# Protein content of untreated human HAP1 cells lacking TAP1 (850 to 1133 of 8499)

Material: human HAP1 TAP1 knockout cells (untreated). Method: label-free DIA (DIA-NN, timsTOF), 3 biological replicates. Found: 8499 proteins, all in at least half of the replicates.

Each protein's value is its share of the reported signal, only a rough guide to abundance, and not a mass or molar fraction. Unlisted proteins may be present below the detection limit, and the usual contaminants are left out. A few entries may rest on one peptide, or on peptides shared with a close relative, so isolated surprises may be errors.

gene	accession	protein	amount (ppm)	detected_in
SSR1	P43307	Translocon-associated protein subunit alpha	230	3/3
DDX46	Q7L014	Probable ATP-dependent RNA helicase DDX46	230	3/3
TARDBP	Q13148	TAR DNA-binding protein 43	230	3/3
MRPS34	P82930	Small ribosomal subunit protein mS34	230	3/3
CTSD	P07339	Cathepsin D	230	3/3
CTH	P32929	Cystathionine gamma-lyase	230	3/3
CHERP	Q8IWX8	Calcium homeostasis endoplasmic reticulum protein	230	3/3
PSMD7	P51665	26S proteasome non-ATPase regulatory subunit 7	230	3/3
MTREX	P42285	Exosome RNA helicase MTR4	230	3/3
DCTPP1	Q9H773	dCTP pyrophosphatase 1	230	3/3
PSMD13	Q9UNM6	26S proteasome non-ATPase regulatory subunit 13	230	3/3
CEBPZ	Q03701	CCAAT/enhancer-binding protein zeta	230	3/3
SF3B5	Q9BWJ5	Splicing factor 3B subunit 5	230	3/3
PRDX5	P30044	Peroxiredoxin-5, mitochondrial	230	3/3
NOP56	O00567	Nucleolar protein 56	230	3/3
RFC5	P40937	Replication factor C subunit 5	230	3/3
HMGB3	O15347	High mobility group protein B3	230	3/3
LMAN2	Q12907	Vesicular integral-membrane protein VIP36	230	3/3
POLDIP2	Q9Y2S7	Polymerase delta-interacting protein 2	230	3/3
UPF1	Q92900	Regulator of nonsense transcripts 1	230	3/3
SLC25A11	Q02978	Mitochondrial 2-oxoglutarate/malate carrier protein	230	3/3
RTN4	Q9NQC3	Reticulon-4	230	3/3
GAMT	Q14353	Guanidinoacetate N-methyltransferase	230	3/3
PNP	P00491	Purine nucleoside phosphorylase	230	3/3
TPR	P12270	Nucleoprotein TPR	230	3/3
ENO2	P09104	Gamma-enolase	230	3/3
PAIP1	Q9H074	Polyadenylate-binding protein-interacting protein 1	230	3/3
LSM6	P62312	U6 snRNA-associated Sm-like protein LSm6	230	3/3
IMMT	Q16891	MICOS complex subunit MIC60	230	3/3
HYOU1	Q9Y4L1	Hypoxia up-regulated protein 1	230	3/3
ECHS1	P30084	Enoyl-CoA hydratase, mitochondrial	230	3/3
EIF4EBP1	Q13541	Eukaryotic translation initiation factor 4E-binding protein 1	230	3/3
SEPTIN11	Q9NVA2	Septin-11	230	3/3
MYH10	P35580	Myosin-10	230	3/3
EIF3J	O75822	Eukaryotic translation initiation factor 3 subunit J	230	3/3
MOGS	Q13724	Mannosyl-oligosaccharide glucosidase	230	3/3
MCTS1	Q9ULC4	Malignant T-cell-amplified sequence 1	230	3/3
SART3	Q15020	Spliceosome associated factor 3, U4/U6 recycling protein	230	3/3
GLOD4	Q9HC38	Glyoxalase domain-containing protein 4	230	3/3
PSMD14	O00487	26S proteasome non-ATPase regulatory subunit 14	230	3/3
ALDH9A1	P49189	4-trimethylaminobutyraldehyde dehydrogenase	220	3/3
H1-10	Q92522	Histone H1.10	220	3/3
TMA7	Q9Y2S6	Translation machinery-associated protein 7	220	3/3
SMARCA4	P51532	SWI/SNF-related matrix-associated actin-dependent regulator of chromatin subfamily A member 4	220	3/3
NUP210	Q8TEM1	Nuclear pore membrane glycoprotein 210	220	3/3
AIMP2	Q13155	Aminoacyl tRNA synthase complex-interacting multifunctional protein 2	220	3/3
GNL3	Q9BVP2	Guanine nucleotide-binding protein-like 3	220	3/3
POR	P16435	NADPH--cytochrome P450 reductase	220	3/3
PPP2R2A	P63151	Serine/threonine-protein phosphatase 2A 55 kDa regulatory subunit B alpha isoform	220	3/3
RPS26	P62854	Small ribosomal subunit protein eS26	220	3/3
SRP14	P37108	Signal recognition particle 14 kDa protein	220	3/3
ME2	P23368	NAD-dependent malic enzyme, mitochondrial	220	3/3
SLC25A4	P12235	ADP/ATP translocase 1	220	3/3
PHF5A	Q7RTV0	PHD finger-like domain-containing protein 5A	220	3/3
PSPH	P78330	Phosphoserine phosphatase	220	3/3
HMGA1	P17096	High mobility group protein HMG-I/HMG-Y	220	3/3
YWHAH	Q04917	14-3-3 protein eta	220	3/3
AP2A1	O95782	AP-2 complex subunit alpha-1	220	3/3
BZW2	Q9Y6E2	eIF5-mimic protein 1	220	3/3
G3BP2	Q9UN86	Ras GTPase-activating protein-binding protein 2	220	3/3
RIF1	Q5UIP0	Telomere-associated protein RIF1	220	3/3
NXN	Q6DKJ4	Nucleoredoxin	220	3/3
PSME1	Q06323	Proteasome activator complex subunit 1	220	3/3
SMC2	O95347	Structural maintenance of chromosomes protein 2	220	3/3
RPN2	P04844	Dolichyl-diphosphooligosaccharide--protein glycosyltransferase subunit 2	220	3/3
ADSS2	P30520	Adenylosuccinate synthetase isozyme 2	220	3/3
EIF6	P56537	Eukaryotic translation initiation factor 6	220	3/3
TOMM22	Q9NS69	Mitochondrial import receptor subunit TOM22 homolog	220	3/3
CORO1C	Q9ULV4	Coronin-1C	220	3/3
EIF4G2	P78344	Eukaryotic translation initiation factor 4 gamma 2	220	3/3
MSH6	P52701	DNA mismatch repair protein Msh6	220	3/3
SRRT	Q9BXP5	Serrate RNA effector molecule homolog	220	3/3
HARS1	P12081	Histidine--tRNA ligase, cytoplasmic	220	3/3
TRIP13	Q15645	Pachytene checkpoint protein 2 homolog	220	3/3
USP9X	Q93008	Ubiquitin carboxyl-terminal hydrolase 9X	220	3/3
MDC1	Q14676	Mediator of DNA damage checkpoint protein 1	220	3/3
HNRNPUL1	Q9BUJ2	Heterogeneous nuclear ribonucleoprotein U-like protein 1	220	3/3
SF3A2	Q15428	Splicing factor 3A subunit 2	220	3/3
FKBP1A	P62942	Peptidyl-prolyl cis-trans isomerase FKBP1A	220	3/3
UGDH	O60701	UDP-glucose 6-dehydrogenase	220	3/3
ADAR	P55265	Double-stranded RNA-specific adenosine deaminase	220	3/3
CAPN1	P07384	Calpain-1 catalytic subunit	210	3/3
PCNP	Q8WW12	PEST proteolytic signal-containing nuclear protein	210	3/3
MAPRE1	Q15691	Microtubule-associated protein RP/EB family member 1	210	3/3
SMAD2	Q15796	Mothers against decapentaplegic homolog 2	210	3/3
BOP1	Q14137	Ribosome biogenesis protein BOP1	210	3/3
GSPT1	P15170	Eukaryotic peptide chain release factor GTP-binding subunit ERF3A	210	3/3
NRAS	P01111	GTPase NRas	210	3/3
MAPK1	P28482	Mitogen-activated protein kinase 1	210	3/3
COPG1	Q9Y678	Coatomer subunit gamma-1	210	3/3
SF3B6	Q9Y3B4	Splicing factor 3B subunit 6	210	3/3
HADHA	P40939	Trifunctional enzyme subunit alpha, mitochondrial	210	3/3
UBE2V1	Q13404	Ubiquitin-conjugating enzyme E2 variant 1	210	3/3
MTHFD1L	Q6UB35	Monofunctional C1-tetrahydrofolate synthase, mitochondrial	210	3/3
AKR7A2	O43488	Aflatoxin B1 aldehyde reductase member 2	210	3/3
DNAJC7	Q99615	DnaJ homolog subfamily C member 7	210	3/3
MAGED2	Q9UNF1	Melanoma-associated antigen D2	210	3/3
HTATSF1	O43719	17S U2 SnRNP complex component HTATSF1	210	3/3
ZNF326	Q5BKZ1	DBIRD complex subunit ZNF326	210	3/3
PDCD6IP	Q8WUM4	Programmed cell death 6-interacting protein	210	3/3
ATP6V1A	P38606	V-type proton ATPase catalytic subunit A	210	3/3
CALD1	Q05682	Caldesmon	210	3/3
RNPEP	Q9H4A4	Aminopeptidase B	210	3/3
MTX1	Q13505	Metaxin-1	210	3/3
GRWD1	Q9BQ67	Glutamate-rich WD repeat-containing protein 1	210	3/3
TIMM23	O14925	Mitochondrial import inner membrane translocase subunit Tim23	210	3/3
KPNA4	O00629	Importin subunit alpha-3	210	3/3
SLC7A5	Q01650	Large neutral amino acids transporter small subunit 1	210	3/3
ATP1B3	P54709	Sodium/potassium-transporting ATPase subunit beta-3	210	3/3
RFC4	P35249	Replication factor C subunit 4	210	3/3
SARNP	P82979	SAP domain-containing ribonucleoprotein	210	3/3
SEPTIN7	Q16181	Septin-7	210	3/3
PSME3	P61289	Proteasome activator complex subunit 3	210	3/3
RRP12	Q5JTH9	RRP12-like protein	210	3/3
APEH	P13798	Acylamino-acid-releasing enzyme	210	3/3
CBS	P35520	Cystathionine beta-synthase	210	3/3
NAPA	P54920	Alpha-soluble NSF attachment protein	210	3/3
PAK2	Q13177	Serine/threonine-protein kinase PAK 2	210	3/3
EIF2B3	Q9NR50	Translation initiation factor eIF2B subunit gamma	210	3/3
ACAT2	Q9BWD1	Acetyl-CoA acetyltransferase, cytosolic	210	3/3
CCP110	O43303	Centriolar coiled-coil protein of 110 kDa	210	3/3
HNRNPH2	P55795	Heterogeneous nuclear ribonucleoprotein H2	200	3/3
PLK1	P53350	Serine/threonine-protein kinase PLK1	200	3/3
AGL	P35573	Glycogen debranching enzyme	200	3/3
TSR1	Q2NL82	Pre-rRNA-processing protein TSR1 homolog	200	3/3
IMPA1	P29218	Inositol monophosphatase 1	200	3/3
DNM2	P50570	Dynamin-2	200	3/3
ARPC1A	Q92747	Actin-related protein 2/3 complex subunit 1A	200	3/3
EIF3K	Q9UBQ5	Eukaryotic translation initiation factor 3 subunit K	200	3/3
SNU13	P55769	NHP2-like protein 1	200	3/3
PYCR1	P32322	Pyrroline-5-carboxylate reductase 1, mitochondrial	200	3/3
GRSF1	Q12849	G-rich sequence factor 1	200	3/3
DYNLRB1	Q9NP97	Dynein light chain roadblock-type 1	200	3/3
RTN3	O95197	Reticulon-3	200	3/3
RBM12	Q9NTZ6	RNA-binding protein 12	200	3/3
PRPF40A	O75400	Pre-mRNA-processing factor 40 homolog A	200	3/3
NUDT5	Q9UKK9	ADP-sugar pyrophosphatase	200	3/3
PSMB2	P49721	Proteasome subunit beta type-2	200	3/3
CPVL	Q9H3G5	Probable serine carboxypeptidase CPVL	200	3/3
RFC2	P35250	Replication factor C subunit 2	200	3/3
PRPF4	O43172	U4/U6 small nuclear ribonucleoprotein Prp4	200	3/3
COPS4	Q9BT78	COP9 signalosome complex subunit 4	200	3/3
LUC7L	Q9NQ29	Putative RNA-binding protein Luc7-like 1	200	3/3
PPID	Q08752	Peptidyl-prolyl cis-trans isomerase D	200	3/3
PNN	Q9H307	Pinin	200	3/3
DDX42	Q86XP3	ATP-dependent RNA helicase DDX42	200	3/3
ELOC	Q15369	Elongin-C	200	3/3
DNAJC8	O75937	DnaJ homolog subfamily C member 8	200	3/3
NUP107	P57740	Nuclear pore complex protein Nup107	200	3/3
SFXN1	Q9H9B4	Sideroflexin-1	200	3/3
YBX3	P16989	Y-box-binding protein 3	200	3/3
TMSB10	P63313	Thymosin beta-10	200	3/3
DRG2	P55039	Developmentally-regulated GTP-binding protein 2	200	3/3
ME1	P48163	NADP-dependent malic enzyme	200	3/3
NFU1	Q9UMS0	NFU1 iron-sulfur cluster scaffold homolog, mitochondrial	200	3/3
SEC31A	O94979	Protein transport protein Sec31A	200	3/3
ARL6IP5	O75915	PRA1 family protein 3	200	3/3
TNRC18	O15417	Trinucleotide repeat-containing gene 18 protein	200	3/3
ARPC2	O15144	Actin-related protein 2/3 complex subunit 2	200	3/3
GAR1	Q9NY12	H/ACA ribonucleoprotein complex subunit 1	200	3/3
MIOS	Q9NXC5	GATOR2 complex protein MIOS	200	3/3
EXOSC4	Q9NPD3	Exosome complex component RRP41	200	3/3
AP2M1	Q96CW1	AP-2 complex subunit mu	200	3/3
DENR	O43583	Density-regulated protein	200	3/3
SMC1A	Q14683	Structural maintenance of chromosomes protein 1A	200	3/3
AP3B1	O00203	AP-3 complex subunit beta-1	200	3/3
ACTL6A	O96019	Actin-like protein 6A	200	3/3
GSR	P00390	Glutathione reductase, mitochondrial	200	3/3
ACACA	Q13085	Acetyl-CoA carboxylase 1	200	3/3
SEC24C	P53992	Protein transport protein Sec24C	200	3/3
CARHSP1	Q9Y2V2	Calcium-regulated heat-stable protein 1	200	3/3
BLVRB	P30043	Flavin reductase (NADPH)	200	3/3
HCFC1	P51610	Host cell factor 1	200	3/3
GEMIN5	Q8TEQ6	Gem-associated protein 5	200	3/3
PEG10	Q86TG7	Retrotransposon-derived protein PEG10	200	3/3
ACTN1	P12814	Alpha-actinin-1	200	3/3
ARF4	P18085	ADP-ribosylation factor 4	200	3/3
CTSZ	Q9UBR2	Cathepsin Z	200	3/3
NOB1	Q9ULX3	RNA-binding protein NOB1	200	3/3
TMED10	P49755	Transmembrane emp24 domain-containing protein 10	190	3/3
DDX23	Q9BUQ8	Probable ATP-dependent RNA helicase DDX23	190	3/3
CSNK2B	P67870	Casein kinase II subunit beta	190	3/3
ABCF1	Q8NE71	ATP-binding cassette sub-family F member 1	190	3/3
CTSB	P07858	Cathepsin B	190	3/3
TIPRL	O75663	TIP41-like protein	190	3/3
STAU1	O95793	Double-stranded RNA-binding protein Staufen homolog 1	190	3/3
HUWE1	Q7Z6Z7	E3 ubiquitin-protein ligase HUWE1	190	3/3
DNAJA3	Q96EY1	DnaJ homolog subfamily A member 3, mitochondrial	190	3/3
SNX2	O60749	Sorting nexin-2	190	3/3
PSMD11	O00231	26S proteasome non-ATPase regulatory subunit 11	190	3/3
DNMT1	P26358	DNA (cytosine-5)-methyltransferase 1	190	3/3
CFAP20	Q9Y6A4	Cilia- and flagella-associated protein 20	190	3/3
HK2	P52789	Hexokinase-2	190	3/3
KPNA6	O60684	Importin subunit alpha-7	190	3/3
ZYX	Q15942	Zyxin	190	3/3
CTPS2	Q9NRF8	CTP synthase 2	190	3/3
PFKM	P08237	ATP-dependent 6-phosphofructokinase, muscle type	190	3/3
NCAPD2	Q15021	Condensin complex subunit 1	190	3/3
CHMP4B	Q9H444	Charged multivesicular body protein 4b	190	3/3
PNO1	Q9NRX1	RNA-binding protein PNO1	190	3/3
STT3A	P46977	Dolichyl-diphosphooligosaccharide--protein glycosyltransferase subunit STT3A	190	3/3
SCD	O00767	Stearoyl-CoA desaturase	190	3/3
STK26	Q9P289	Serine/threonine-protein kinase 26	190	3/3
TSFM	P43897	Elongation factor Ts, mitochondrial	190	3/3
KLC1	Q07866	Kinesin light chain 1	190	3/3
SPCS3	P61009	Signal peptidase complex subunit 3	190	3/3
PPP6R3	Q5H9R7	Serine/threonine-protein phosphatase 6 regulatory subunit 3	190	3/3
TFAM	Q00059	Transcription factor A, mitochondrial	190	3/3
PELP1	Q8IZL8	Proline-, glutamic acid- and leucine-rich protein 1	190	3/3
RPA1	P27694	Replication protein A 70 kDa DNA-binding subunit	190	3/3
BTF3L4	Q96K17	Transcription factor BTF3 homolog 4	190	3/3
NSF	P46459	Vesicle-fusing ATPase	190	3/3
NANS	Q9NR45	N-acetylneuraminate-9-phosphate synthase	190	3/3
HINT1	P49773	Adenosine 5'-monophosphoramidase HINT1	190	3/3
NDUFAF2	Q8N183	NADH dehydrogenase [ubiquinone] 1 alpha subcomplex assembly factor 2	190	3/3
DPYSL5	Q9BPU6	Dihydropyrimidinase-related protein 5	190	3/3
MYCL/MYCLP1	P12524	Protein L-Myc	190	2/3
LRRC47	Q8N1G4	Leucine-rich repeat-containing protein 47	190	3/3
TPM1	P09493	Tropomyosin alpha-1 chain	190	3/3
CPSF7	Q8N684	Cleavage and polyadenylation specificity factor subunit 7	190	3/3
RO60	P10155	RNA-binding protein RO60	190	3/3
MTO1	Q9Y2Z2	5-taurinomethyluridine-[tRNA] synthase subunit MTO1, mitochondrial	190	3/3
ADSL	P30566	Adenylosuccinate lyase	190	3/3
PPME1	Q9Y570	Protein phosphatase methylesterase 1	190	3/3
SH3BGRL	O75368	Adapter SH3BGRL	190	3/3
DCTN1	Q14203	Dynactin subunit 1	180	3/3
DYNC1LI1	Q9Y6G9	Cytoplasmic dynein 1 light intermediate chain 1	180	3/3
UBE2K	P61086	Ubiquitin-conjugating enzyme E2 K	180	3/3
DARS2	Q6PI48	Aspartate--tRNA ligase, mitochondrial	180	3/3
PFKL	P17858	ATP-dependent 6-phosphofructokinase, liver type	180	3/3
DHCR24	Q15392	Delta(24)-sterol reductase	180	3/3
FDFT1	P37268	Squalene synthase	180	3/3
CLPX	O76031	ATP-dependent clpX-like chaperone, mitochondrial	180	3/3
NUP54	Q7Z3B4	Nucleoporin p54	180	3/3
FLNB	O75369	Filamin-B	180	3/3
PCBD1	P61457	Pterin-4-alpha-carbinolamine dehydratase	180	3/3
TOMM34	Q15785	Mitochondrial import receptor subunit TOM34	180	3/3
ARPC3	O15145	Actin-related protein 2/3 complex subunit 3	180	3/3
KIF2C	Q99661	Kinesin-like protein KIF2C	180	3/3
MT-CO2	P00403	Cytochrome c oxidase subunit 2	180	3/3
RRP1B	Q14684	Ribosomal RNA processing protein 1 homolog B	180	3/3
OCIAD1	Q9NX40	OCIA domain-containing protein 1	180	3/3
NUP155	O75694	Nuclear pore complex protein Nup155	180	3/3
WDR43	Q15061	WD repeat-containing protein 43	180	3/3
RAVER1	Q8IY67	Ribonucleoprotein PTB-binding 1	180	3/3
GNPDA1	P46926	Glucosamine-6-phosphate deaminase 1	180	3/3
EIF2AK2	P19525	Interferon-induced, double-stranded RNA-activated protein kinase	180	3/3
POLR2B	P30876	DNA-directed RNA polymerase II subunit RPB2	180	3/3
GTF3C1	Q12789	General transcription factor 3C polypeptide 1	180	3/3
MTA1	Q13330	Metastasis-associated protein MTA1	180	3/3
CNOT1	A5YKK6	CCR4-NOT transcription complex subunit 1	180	3/3
DCAF7	P61962	DDB1- and CUL4-associated factor 7	180	3/3
RAD23A	P54725	UV excision repair protein RAD23 homolog A	180	3/3
COX6B1	P14854	Cytochrome c oxidase subunit 6B1	180	3/3
NCAPH	Q15003	Condensin complex subunit 2	180	3/3
PPIL1	Q9Y3C6	Peptidyl-prolyl cis-trans isomerase-like 1	180	3/3
LYAR	Q9NX58	Cell growth-regulating nucleolar protein	180	3/3
USO1	O60763	General vesicular transport factor p115	180	3/3
EBNA1BP2	Q99848	Probable rRNA-processing protein EBP2	180	3/3
EFL1	Q7Z2Z2	Elongation factor-like GTPase 1	180	3/3
UBQLN1	Q9UMX0	Ubiquilin-1	180	3/3
RSRC2	Q7L4I2	Arginine/serine-rich coiled-coil protein 2	180	3/3
RAB21	Q9UL25	Ras-related protein Rab-21	180	3/3
UBAP2L	Q14157	Ubiquitin-associated protein 2-like	180	3/3
RAD21	O60216	Double-strand-break repair protein rad21 homolog	180	3/3
RBX1	P62877	E3 ubiquitin-protein ligase RBX1	180	3/3
VBP1	P61758	Prefoldin subunit 3	180	3/3
UBE2R2	Q712K3	Ubiquitin-conjugating enzyme E2 R2	180	3/3
AK3	Q9UIJ7	GTP:AMP phosphotransferase AK3, mitochondrial	180	3/3
DRG1	Q9Y295	Developmentally-regulated GTP-binding protein 1	180	3/3
PSPC1	Q8WXF1	Paraspeckle component 1	180	3/3
DDX27	Q96GQ7	Probable ATP-dependent RNA helicase DDX27	180	3/3
FUBP3	Q96I24	Far upstream element-binding protein 3	180	3/3
TIMM8B	Q9Y5J9	Mitochondrial import inner membrane translocase subunit Tim8 B	180	3/3
TACC3	Q9Y6A5	Transforming acidic coiled-coil-containing protein 3	180	3/3
OXCT1	P55809	Succinyl-CoA:3-ketoacid coenzyme A transferase 1, mitochondrial	180	3/3
SCCPDH	Q8NBX0	Saccharopine dehydrogenase-like oxidoreductase	180	3/3
CYP51A1	Q16850	Lanosterol 14-alpha demethylase	180	3/3
PAFAH1B1	P43034	Platelet-activating factor acetylhydrolase IB subunit beta	180	3/3
LAMP1	P11279	Lysosome-associated membrane glycoprotein 1	180	3/3
SMC4	Q9NTJ3	Structural maintenance of chromosomes protein 4	180	3/3
ATP5PB	P24539	ATP synthase peripheral stalk subunit b, mitochondrial	180	3/3
NRDC	O43847	Nardilysin	180	3/3
HAT1	O14929	Histone acetyltransferase type B catalytic subunit	180	3/3